# CHRNA3 Neuronal acetylcholine receptor subunit alpha-3, Homo sapiens

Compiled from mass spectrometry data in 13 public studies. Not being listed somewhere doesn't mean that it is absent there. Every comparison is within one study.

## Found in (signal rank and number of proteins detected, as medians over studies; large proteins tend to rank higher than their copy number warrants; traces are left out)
BE(2)-C cells; rank 2500 of 7400 (1 study)
MAST109 cells; rank 3100 of 8700 (1 study)
NB1 cells; rank 4200 of 8300 (2 studies, 3300 to 5100)
iPSC-derived neurons; rank 4200 of 7600 (2 studies, 3400 to 5000)
SH-SY5Y cells; rank 4900 of 8200 (4 studies, 3600 to 6500)
KCNR cells; rank 5400 of 8700 (1 study)
Mast97 cells; rank 5600 of 8700 (1 study)

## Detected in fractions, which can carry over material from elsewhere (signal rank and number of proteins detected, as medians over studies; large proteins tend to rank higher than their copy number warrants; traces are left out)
neuroblastoma xenograft, plasma membrane; rank 790 of 4000 (1 study)

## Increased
H9 human embryonic stem cells differentiating into induced neurons by NGN2 induction; day 10 vs day 0 of neuronal differentiation: quantified only in day 10 (n=2)
H9 human embryonic stem cells differentiating into induced neurons by NGN2 induction; day 12 vs day 0 of neuronal differentiation: quantified only in day 12 (n=2)
day-12 induced neurons derived from human H9 embryonic stem cells; Torin vs untreated, in quintuple ER-phagy receptor knockout: 1.4-fold (n=3)
human iPSC-derived cells carrying doxycycline-inducible NGN2, cultured feeder-free; day 7 of neuronal induction vs undifferentiated iPSCs: quantified only in Day 7 neurons (n=3)
human SH-SY5Y neuroblastoma cells; differentiated vs undifferentiated, wild type: 2.2-fold (n=3)

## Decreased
human induced pluripotent stem cell-derived retinal pigment epithelium monolayers; 12 h after enzymatic dissociation vs undissociated monolayer: 2.4-fold (n=3)
human induced pluripotent stem cell-derived retinal pigment epithelium monolayers; 48 h after enzymatic dissociation vs undissociated monolayer: 2.2-fold (n=3)